Title: Danio rerio hdac6 Protein deacetylase HDAC6 [F8W4B7]

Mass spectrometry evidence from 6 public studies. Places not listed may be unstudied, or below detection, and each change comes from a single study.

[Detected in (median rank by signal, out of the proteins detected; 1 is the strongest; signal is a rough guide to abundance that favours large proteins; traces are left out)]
  endothelial cells [no. 470 of 2000 (1 study)]
  atrium [no. 3000 of 5300 (1 study)]
  liver [no. 3100 of 5200 (1 study)]
  ventricle [no. 3100 of 5000 (1 study)]
  PAC2 cells [no. 4000 of 6400 (1 study)]
  larval trunk [no. 4300 of 6800 (1 study)]
  embryo [no. 4900 of 7700 (1 study)]